Title: ROD_15641 – Outer membrane porin protein in Citrobacter rodentium

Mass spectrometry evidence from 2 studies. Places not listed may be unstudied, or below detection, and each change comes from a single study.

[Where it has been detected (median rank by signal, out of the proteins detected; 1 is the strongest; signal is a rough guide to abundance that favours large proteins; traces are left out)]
- colon epithelium (Mus musculus with Citrobacter rodentium) — #2200 of 6300 (1 study)

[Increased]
- EpCAM+ colonic epithelial cells sorted from distal colon of C57BL/6 mice; wild-type C. rodentium-attached cells (6 dpi) vs uninfected: 19× (n=3)
- EpCAM+ colonic epithelial cells sorted from distal colon of C57BL/6 mice; CRM12 C. rodentium-attached cells (6 dpi) vs uninfected: 5.6× (n=3)
- EpCAM+ colonic epithelial cells sorted from distal colon of C57BL/6 mice; C. rodentium-attached vs non-attached cells, wild-type infection at 6 dpi: 6.6× (n=3)
- EpCAM+ colonic epithelial cells sorted from distal colon of C57BL/6 mice; C. rodentium-attached vs non-attached cells, CRM12 infection at 6 dpi: 4.8× (n=3)